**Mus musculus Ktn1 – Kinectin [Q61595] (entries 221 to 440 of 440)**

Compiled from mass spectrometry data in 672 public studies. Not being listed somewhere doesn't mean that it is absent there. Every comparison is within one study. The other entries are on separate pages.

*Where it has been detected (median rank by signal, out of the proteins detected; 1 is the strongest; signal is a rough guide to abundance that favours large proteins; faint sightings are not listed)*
- cerebellum | no. 1900 of 4500 (10 studies, middle half 1500 to 2100)
- liver | no. 2100 of 5300 (60 studies, middle half 1400 to 3200)
- cecum | no. 1900 of 4200 (1 study)
- sciatic nerve | no. 2300 of 6400 (5 studies, 750 to 3500)
- submandibular gland | no. 1800 of 3900 (1 study)
- tendon | no. 1600 of 3000 (2 studies, 650 to 2500)
- tibialis anterior muscle | no. 1300 of 2000 (3 studies, 1000 to 1400)
- peritoneal exudate cells | no. 2100 of 4700 (1 study)
- kidney | no. 2300 of 5800 (16 studies, middle half 1500 to 3000)
- brown adipose tissue | no. 2300 of 6000 (5 studies, 1000 to 3400)
- induced regulatory T cells | no. 1900 of 3800 (1 study)
- gonadal white adipocytes | no. 2700 of 7600 (1 study)
- round spermatids | no. 2400 of 6100 (2 studies, 1000 to 3800)
- colon | no. 1900 of 3700 (10 studies, middle half 1200 to 2500)
- abscess interface (Mus musculus with Staphylococcus aureus) | no. 1500 of 2200 (1 study)
- primary hepatocytes | no. 2300 of 4900 (2 studies, 1700 to 2800)
- hematopoietic progenitor cells | no. 2600 of 6600 (1 study)
- CD4+ T cells | no. 2700 of 7100 (6 studies, 910 to 4400)
- immortalized bone marrow-derived macrophages | no. 2300 of 5100 (3 studies, 2000 to 3100)
- jejunum | no. 2700 of 6700 (2 studies, 2400 to 3000)
- bone marrow | no. 2900 of 7600 (2 studies, 2600 to 3200)
- microglia | no. 2500 of 5600 (10 studies, middle half 2000 to 2700)
- RAW264.7 cells | no. 2600 of 5500 (2 studies, 2100 to 3100)
- epididymal white adipose tissue | no. 2700 of 5500 (4 studies, 1200 to 4000)
- macrophages | no. 2700 of 5500 (2 studies, 2200 to 3200)
- femur | no. 2900 of 6200 (1 study)
- spermatocytes | no. 3100 of 7000 (1 study)
- fetal liver HSPCs | no. 2200 of 3800 (1 study)
- spinal cord macrophages | no. 3400 of 8400 (1 study)
- cultured microglia | no. 3100 of 7000 (1 study)
- hypothalamus | no. 2900 of 6200 (6 studies, 580 to 3800)
- small intestine epithelium | no. 2400 of 4200 (2 studies, 2200 to 2700)
- gonadal adipose tissue | no. 3000 of 6400 (1 study)
- iKras PDAC cells | no. 2700 of 5100 (1 study)
- subcutaneous white adipose tissue | no. 3200 of 7100 (2 studies, 3100 to 3300)
- bone marrow-derived dendritic cells | no. 2200 of 3200 (1 study)
- aorta | no. 2600 of 4600 (2 studies, 2000 to 3100)
- blood basophils | no. 2300 of 3700 (1 study)
- testis | no. 2900 of 5900 (5 studies, 2400 to 4800)
- kidney tubules | no. 3000 of 6100 (2 studies, 2600 to 3400)
- AML cells | no. 2900 of 5600 (1 study)
- T-cell blasts | no. 2500 of 4100 (1 study)
- retinal progenitor cells | no. 2700 of 4700 (1 study)
- natural killer cells | no. 2700 of 4600 (1 study)
- pelvis | no. 3100 of 6100 (1 study)
- mast cells | no. 3300 of 6600 (1 study)
- preosteoclasts | no. 3100 of 5600 (1 study)
- forearm bone | no. 3300 of 6400 (1 study)
- thymus | no. 3800 of 7900 (2 studies, 3400 to 4200)
- BMA3.1A7 cells | no. 3200 of 5500 (1 study)
- IMG microglial cells | no. 3800 of 7700 (2 studies, 3700 to 4000)
- splenic red pulp macrophages | no. 3500 of 6400 (1 study)
- Hoxb8-derived macrophages | no. 2900 of 4300 (1 study)
- mammary xenograft tumor (Homo sapiens with Mus musculus) | no. 4100 of 8100 (1 study)
- J774A.1 cells | no. 3600 of 5900 (1 study)
- marginal zone B cells | no. 3400 of 4900 (1 study)
- splenic marginal zone B cells | no. 3400 of 4900 (1 study)
- peritoneal macrophages | no. 4200 of 6800 (1 study)
- adipose tissue | no. 4300 of 6500 (1 study)
- bone marrow inflammatory monocytes | no. 4400 of 6700 (1 study)

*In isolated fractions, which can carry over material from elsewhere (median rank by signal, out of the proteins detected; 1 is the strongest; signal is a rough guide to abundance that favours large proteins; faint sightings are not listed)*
- urinary bladder, integral membranes | no. 96 of 1800 (1 study)
- heart, integral membranes | no. 86 of 1100 (1 study)
- neocortex, polysomes | no. 160 of 2000 (1 study)
- lung, integral membranes | no. 160 of 2200 (1 study)
- spleen, integral membranes | no. 170 of 2200 (1 study)
- heart left ventricle, soluble fraction | no. 230 of 3800 (1 study)
- brain, membranes | no. 260 of 3900 (3 studies, 160 to 950)
- cerebral cortex, synaptoneurosomes | no. 420 of 8600 (1 study)
- retina photoreceptor segments, photoreceptor segments | no. 260 of 3000 (1 study)
- pancreas, soluble fraction | no. 320 of 4000 (1 study)
- hippocampus, synaptosomes | no. 340 of 3900 (4 studies, 310 to 860)
- retina outer nuclear layer, outer nuclear layer | no. 320 of 3200 (1 study)
- neocortex, 80S ribosomes | no. 280 of 2200 (1 study)
- forebrain, integral membranes | no. 270 of 1900 (1 study)
- brain, synaptic vesicles | no. 340 of 3100 (1 study)
- embryonic fibroblasts, membranes | no. 370 of 3700 (1 study)
- cerebral cortex, synaptosomes | no. 520 of 6400 (2 studies, 240 to 810)
- heart, membranes | no. 410 of 3800 (2 studies, 200 to 620)
- intestine, integral membranes | no. 300 of 1900 (1 study)
- primary myoblasts, cytoplasm | no. 440 of 3800 (1 study)
- embryonic stem cells, mitotic chromosomes | no. 400 of 3100 (1 study)
- pluripotent stem cells, chromatin | no. 540 of 5600 (1 study)
- C2C12 cells, nucleus | no. 550 of 5800 (1 study)
- skeletal muscle, cytosol | no. 280 of 1500 (1 study)
- embryonic stem cells, nucleus | no. 750 of 6700 (1 study)
- prostate dorsolateral lobe, extracellular matrix | no. 320 of 1200 (1 study)
- skeletal muscle, integral membranes | no. 320 of 1100 (1 study)
- primary hepatocytes, insoluble fraction | no. 470 of 2200 (1 study)
- GT1-7 cells, light organelle pellet | no. 600 of 3500 (1 study)
- intestinal organoids, mitochondria | no. 530 of 2700 (1 study)
- iKras PDAC cells, RNA-bound proteins (OOPS interface) | no. 480 of 2200 (1 study)
- bone marrow, membranes | no. 980 of 8900 (1 study)
- GT1-7 cells, mitochondria | no. 620 of 3400 (1 study)
- prefrontal cortex, synaptic membranes | no. 610 of 3100 (1 study)
- stem cells, chromatin | no. 770 of 4600 (1 study)
- MC38 cells, culture medium | no. 500 of 1800 (1 study)
- spinal cord, insoluble fraction | no. 760 of 3800 (1 study)
- gastrocnemius muscle, soluble fraction | no. 820 of 4300 (1 study)
- brown adipose tissue, mitochondria | no. 860 of 4300 (1 study)
- striatum, synaptic membranes | no. 720 of 3000 (1 study)
- embryonic stem cells, cytosol | no. 770 of 3300 (1 study)
- mesothelial cells, membranes | no. 1100 of 6000 (1 study)
- pancreatic cancer cells, culture medium | no. 750 of 2800 (1 study)
- embryonic stem cells, nuclear extract | no. 810 of 3200 (2 studies, 640 to 990)
- small intestinal epithelial cells, membranes | no. 1200 of 6400 (1 study)
- MH-S cells, extracellular vesicles | no. 990 of 4300 (1 study)
- brain, mitochondria | no. 860 of 3100 (1 study)
- striatum, synaptosomes | no. 1400 of 7800 (1 study)
- cerebral cortex, cytosol | no. 1400 of 8200 (1 study)
- inferior colliculus, synaptosome-enriched P2 fraction | no. 1100 of 4700 (1 study)
- cerebellum, synaptic membranes | no. 900 of 3000 (1 study)
- C2C12 cells, cytoplasm | no. 1400 of 6900 (1 study)
- brain, synaptoneurosomes | no. 1100 of 4300 (1 study)
- retina, membranes | no. 1200 of 4200 (1 study)
- lung, nuclear extract | no. 1600 of 7400 (1 study)
- brain endothelial cells, extracellular vesicles | no. 1300 of 4900 (1 study)
- liver, nuclear extract | no. 1500 of 6500 (1 study)
- kidney, nuclear extract | no. 2100 of 7200 (1 study)
- hippocampus, cytosol | no. 2300 of 7800 (1 study)

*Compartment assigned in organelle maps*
- endoplasmic reticulum and golgi apparatus | E14TG2a cells
- endoplasmic reticulum | cortical neurons

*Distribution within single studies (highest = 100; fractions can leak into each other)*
- germinal vesicle oocytes 100, metaphase II oocytes 91, 1-cell embryo 60, 2-cell embryo 42, down to morula 19
- MII oocytes 100, late 1-cell embryo 94, late 2-cell embryo 87, 4-cell embryo 75, down to morula 49
- skeletal muscle 100, large intestine 62, heart 61, brain 56, down to subcutaneous white adipose tissue 29
- dorsal root ganglion 100, paw skin 54, dorsal spinal cord 36, sciatic nerve 29
- fractions of neural stem cells: nucleus 100, whole 47, cytosol 12
- fractions of 4T1 cells: large extracellular vesicles 100, 2800 g pellet 94, small extracellular vesicles 32, motile vesicles 31, down to blebbisomes 29

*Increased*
- primary B cells from mouse lymph nodes, activated in culture | LPS + IL-4 stimulation vs naive | 3.4x (n=3)
- primary B cells from mouse lymph nodes | activated vs naive | 2.6x (n=3)
- CD19+ B cells sorted from lymph nodes of adult C57BL/6 mice | LPS and IL-4 (24 h) vs naive | 1.7x (n=3)
- splenic CD23+ B cells from mice, purified and stimulated in vitro | TLR9 ligand added vs none, in wild-type B cells stimulated with anti-IgM and anti-CD40 | 1.3x (n=4)
- B cells purified from lymph nodes of adult C57BL/6 mice | anti-CD40 (40 h) vs naive | 1.5x (n=3)
- B cells purified from lymph nodes of adult C57BL/6 mice | anti-CD40 + IL-4 (40 h) vs naive | 2.4x (n=3)
- B cells purified from lymph nodes of adult C57BL/6 mice | anti-IgM (40 h) vs naive | 3.6x (n=3)
- B cells purified from lymph nodes of adult C57BL/6 mice | anti-IgM + anti-CD40 (40 h) vs naive | 3.3x (n=3); this study has 2 more such comparisons
- cytoplasmic fraction of bone marrow cells from INR leukemic mice co-cultured with bone marrow endothelial cells | Compound 27 Elovl1 inhibitor (5 days) vs vehicle | 1.5x (n=3)
- brown adipose tissue of adult male C57BL/6J mice | diet-induced obesity (high-fat diet) vs normal chow control | 1.6x (n=6)
- primary CD4+ T cells from mice transduced with an empty vector | CD3/CD28 activation for 48 h vs non-stimulated, empty vector | 1.8x (n=4)
- activated CD8+ T cells from mice | NAE1 knockout vs wild type | 2x (n=4)
- CD8+ T cells from wild-type mice | CD3/CD28 stimulation for 48 h vs not stimulated, Foxk1 knockout | 4.9x (n=4)
- EpCAM+ colonic epithelial cells sorted from distal colon of C57BL/6 mice | wild-type C. rodentium-attached cells (6 dpi) vs uninfected | 1.6x (n=3)
- EpCAM+ colonic epithelial cells sorted from distal colon of C57BL/6 mice | CRM12 C. rodentium-attached cells (6 dpi) vs uninfected | 1.7x (n=3)
- mouse embryonic stem cell lines cultured in 2i medium without feeders | NOD vs B6 strain background | 1.4x (n=9)
- epididymal visceral white adipose tissue of mice | 8 weeks high-fat diet vs 8 weeks regular chow | 2.4x (n=5)
- epididymal visceral white adipose tissue of mice | 4 weeks high-fat diet then 4 weeks chow vs 8 weeks regular chow | 2.8x (n=5)
- immortalized adult-derived mouse microglial (IMG) cells | LPS (24 h) vs untreated, in wild type cells | 1.6x (n=3)
- immortalized adult-derived mouse microglial (IMG) cells | LPS (24 h) vs untreated, in Kdm5b knockout cells | 1.6x (n=3)
- inguinal white adipose tissue of adult male C57BL/6J mice | high-fat diet-induced obesity vs chow-fed control | 2.3x (n=5)
- intestinal epithelial cells isolated from the colon of mice | wild-type Citrobacter rodentium infection vs uninfected | 1.5x (n=2)
- kidney of adult mice | unilateral ureteral obstruction vs sham operation | 4.9x (n=5)
- kidney of adult male C57BL/6 mice | sepsis-associated acute kidney injury vs sepsis without kidney injury, both 24 h after LPS | 1.5x (n=6)
- extracted fraction of kidneys from mice | Pkd1nl/nl vs wild type | 6.5x (n=4)
- liver of adult male CD2F1 mice | C26 tumour-bearing cachexia vs PBS control, both vehicle-treated | 1.5x (n=4)
- cultured primary mouse mast cells | IL-4 vs untreated | 1.7x (n=4)
- cultured primary mouse mast cells | IL-4 and IL-33 vs untreated | 1.6x (n=4)
- mouse NIH-3T3 fibroblasts | valinomycin with oleic acid vs valinomycin alone | 2.2x (n=3)
- oocytes isolated from mouse ovaries | postnatal day 5 vs day 2 | 3.2x (n=6)
- preosteoclasts derived from mouse bone marrow cells cultured with M-CSF | RANKL vs no RANKL, both with M-CSF and arginine | 2x (n=4)
- sorted male germ cells from mouse testis | early pachytene vs zygotene spermatocytes | 2.5x (n=3)
- sorted male germ cells from mouse testis | early diplotene vs late pachytene spermatocytes | 2.1x (n=3)

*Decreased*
- 3T3-L1 adipocytes differentiated in culture | Lactobacillus reuteri lysate vs untreated, day 8 of differentiation | 8.1x (n=4)
- primary B cells from mouse lymph nodes | MYCi361 vs untreated, both activated | 1.5x (n=3)
- blastocysts from C57BL/6J female x PWK/PhJ male mice, cultured in vitro from 8-cell embryos vs full-grown oocytes of C57BL/6J female mice | blastocyst vs full-grown oocyte | 2.1x (n=2)
- anti-CD3-activated CD8 T cells from spleens of OT-I/Cas9 mice, expanded in culture | Tmed10 knockout vs non-targeting control sgRNA | 1.5x (n=6)
- ultrapure mitochondria isolated from hearts of 17-week-old mice | Ssbp1 knockout vs control | 1.7x (n=5)
- neutrophils differentiated from mouse Hoxb8 cells for 4 days vs mouse Hoxb8 cell-derived progenitors, before differentiation | day 4 neutrophils vs day 0 progenitors, control cells | 4.5x (n=3)
- mini-gut organoids grown from mouse Lgr5+ intestinal stem cells in Matrigel | differentiated enterocyte-like state (Wnt inhibition with IWP-2) vs crypt-like state (Wnt stimulation with CHIR99021) | 1.8x (n=3)
- culture medium of mini-gut organoids grown from mouse Lgr5+ intestinal stem cells | differentiated enterocyte-like state (Wnt inhibition with IWP-2) vs crypt-like state (Wnt stimulation with CHIR99021) | 1.9x (n=2)
- mini-gut organoids grown in Matrigel from mouse Lgr5+ intestinal stem cells | differentiated (Wnt inhibition, IWP-2) vs crypt-like (Wnt stimulation, CHIR99021) | 1.8x (n=3)
- kidney of C57BL/6J mice | 4 weeks vs 1 week of age | 1.7x (n=10)
- neural stem cells differentiated in culture from mouse E14 embryonic stem cells | Mettl9 knockout vs wild type | 1.8x (n=3)
- pancreatic islets of female mice | beta-cell Vps41 knockout vs floxed control | 1.6x (n=3)
- sorted male germ cells from mouse testis | zygotene vs leptotene spermatocytes | 1.5x (n=3)

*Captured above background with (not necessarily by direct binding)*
- streptavidin pull-downs of biotinylated proteins from cortex of adult mice with astrocyte-specific AAV expression | astrocyte TurboID pull-down vs tdTomato control pull-down, both PBS-injected | 4.2x (n=3)
- streptavidin pull-downs of biotinylated proteins from cortex of adult mice with astrocyte-specific AAV expression | astrocyte TurboID pull-down vs tdTomato control pull-down, both LPS-injected | 5.3x (n=3)
- immunoprecipitates from brain hemispheres of newborn (P0) mice | anti-MYT1L pull-down vs IgG control, in wild-type mice | 3.2x (n=3)
- immunoprecipitates from brain hemispheres of newborn (P0) mice | anti-MYT1L pull-down vs IgG control, in heterozygous Myt1l mutant mice | 2x (n=3)
- BioID streptavidin pull-downs from cultured mouse cortical neurons | SNCA BioID pull-down vs luciferase BioID control | 2.3x (n=3)
- BioID streptavidin pull-downs from cultured mouse cortical neurons | NRXN1 BioID pull-down vs luciferase BioID control | 2.1x (n=3)
- anti-GR ChIP pull-downs from mouse embryonic fibroblasts | anti-GR pull-down vs IgG pull-down, in wild-type cells | 8.9x (n=3)
- streptavidin pull-downs of BirA*-fusion proximity labeling in mouse embryonic fibroblasts (MEFs) | BirA*-Roquin-1 pull-down vs BirA* alone | 3.2x (n=4)
- anti-FLAG pull-downs from Eif4a2-knockout mouse embryonic stem cells | FLAG-Eif4a2 isoform 1 pull-down vs empty FLAG vector | 2.3x (n=3)
- anti-DBT immunoprecipitates from heart lysates of mice | DBT antibody IP vs IgG IP, wild-type mice | quantified only in DBT IP WT (n=3)
- phagosome lumen proximity-labeling pull-downs from immortalized mouse bone marrow-derived macrophages | HRP-coated E. coli phagosome labeling vs unlabeled E. coli control | quantified only in HRP E. coli (n=3)
- streptavidin pull-downs with biotinylated RNA oligonucleotides from lysate of mouse NSC-34 cells | Biotin-pd7SK pull-down vs scrambled Biotin-scr control | 27x (n=3)
- immunoprecipitates from mouse olfactory bulb extract | anti-α1 IP vs anti-Gria2/3 control IP | 2.3x (n=4)
- streptavidin pull-downs from somatosensory cortex of Sim1-Cre mice (layer 5 PT neurons) | PSD-targeted TurboID vs no TurboID | quantified only in Sim1 PSD (n=2)
- streptavidin pull-downs from sternocleidomastoid muscle of biotin-injected mice | neurofascin-155-TurboID proximity labelling vs no-TurboID control | quantified only in Nfasc-TurboID (n=2)

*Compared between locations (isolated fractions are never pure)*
- extracellular vesicles from mouse 4T1 breast cancer cells | MoVes vs large EVs | 3.7x lower (n=3)
- Mus musculus | brain capillary fraction vs whole brain lysate | 1.6x higher (n=4)
- Mus musculus | isolated brain endothelial cells vs full brain tissue | 2.1x higher (n=4)
- Mus musculus | distal vs proximal colon epithelium | 1.8x lower (n=4)
- Mus musculus | dorsal spinal cord vs dorsal root ganglia | 2.8x lower (n=6)
- Mus musculus | kidney vs brain | 1.5x lower (n=2)
- Mus musculus | kidney vs brain | 1.4x lower (n=2)
- Mus musculus nuclear extract | kidney vs liver, ZT4 | 1.6x lower (n=3)
- Mus musculus | liver vs brain | 1.4x lower (n=2)
- Mus musculus | liver vs brain | 1.6x lower (n=2)
- Mus musculus nuclear extract | lung vs liver, ZT10 | 2x higher (n=3)
- mouse neural stem cells | nucleus vs whole cell input | 1.9x higher (n=4)
- mouse neural stem cells | nucleus vs cytosol | 7x higher (n=4)
- Mus musculus | podocytes vs endothelial cells | 1.8x lower (n=5)
- Mus musculus T-cell blasts | TIS vs parental cell lysate | 2.3x higher (n=3)
- soleus muscle of mice, dissected into parts | tendon vs central muscle | 3.7x lower (n=4)
- soleus muscle of mice, dissected into parts | tendon vs muscle-tendon junction | 3.4x lower (n=4)

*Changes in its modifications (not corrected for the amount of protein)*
- S124 phosphorylation (Q61595): muscle bundles of mice | compound 258 (2 h) vs vehicle (2 h) | 2.4x higher (n=5)
- S1290 phosphorylation (Q61595): quiescent primary lung fibroblasts from mice, grown to confluence in culture | 32 °C vs 37 °C, both in 350 mOsm/l medium | 1.5x lower (n=2)
- S172 phosphorylation (Q61595): hippocampus of adult male C57BL/6N mice | pilocarpine-induced status epilepticus vs mock treatment, both 4 h after, diazepam given to both | 2.1x higher (n=4)
- S172 phosphorylation (Q61595): hippocampus of adult male C57BL/6N mice | pilocarpine-induced status epilepticus vs mock treatment, both 24 h after, diazepam given to both | 1.6x higher (n=4)
- S190 phosphorylation (Q61595): ULK1/ULK2 double knockout mouse embryonic fibroblasts | human ULK1 re-expression vs vector control, both starved in HBSS | 13x higher (n=5)
- S75 phosphorylation (Q61595): mouse 3T3-L1 adipocytes differentiated in culture | chronic insulin vs untreated, both insulin-stimulated | 1.9x higher (n=4)
- S75 phosphorylation (Q61595): mouse 3T3-L1 adipocytes differentiated in culture | TNF vs untreated, both insulin-stimulated | 2.9x higher (n=4)
- S75 phosphorylation (Q61595): mouse 3T3-L1 adipocytes differentiated in culture | TNF vs untreated, both unstimulated | 2.7x higher (n=4)
- S75 phosphorylation (Q61595): mouse Ba/F3 pro-B cells expressing JAK2 | EPO vs untreated, wild-type JAK2 | 2.8x higher (n=4)
- S75 phosphorylation (Q61595): mouse Ba/F3 pro-B cells expressing JAK2 V617F | Ybx1 shRNA knockdown vs non-targeting shRNA | 3x lower (n=4)
- S75 phosphorylation (Q61595): mouse Ba/F3 cells expressing FLT3-ITD with the insertion in the juxtamembrane domain | quizartinib (1.5 h) vs untreated | 2.9x higher (n=4)
- S75 phosphorylation (Q61595): cortex of 4-6 week-old mice | TrkC D240A;D242A knock-in vs wild type | 1.5x lower (n=4)
- S75 phosphorylation (Q61595): mouse NMuMG mammary epithelial cells stably expressing the indicated construct | Fgfr2 lacking exon 18 overexpression vs GFP | 1.8x higher (n=4)
- S90 phosphorylation (Q61595): hippocampus of adult male C57BL/6N mice | pilocarpine-induced status epilepticus vs mock treatment, both 4 h after, diazepam given to both | 1.6x higher (n=4)
- T71 phosphorylation (Q61595): mouse 3T3-L1 adipocytes differentiated in culture | TNF vs untreated, both unstimulated | 2.2x higher (n=4)